Staphylococcus aureus SAUSA300_1160 (Uncharacterized protein) [A0A0H2XH28]

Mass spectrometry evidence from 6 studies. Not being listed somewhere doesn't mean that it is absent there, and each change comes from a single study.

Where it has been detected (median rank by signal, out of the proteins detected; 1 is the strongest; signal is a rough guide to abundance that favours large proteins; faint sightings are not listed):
cultured cells; no. 560 of 1500 (5 studies, 400 to 1100)

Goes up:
16 h vs 3 h of growth — cells of Staphylococcus aureus USA300 LAC grown in TSB — 1.8× (n=4)

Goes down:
growth in milk vs growth on BHI — Staphylococcus aureus JE2 (MRSA) cultures grown on agar — 2.3× (n=5)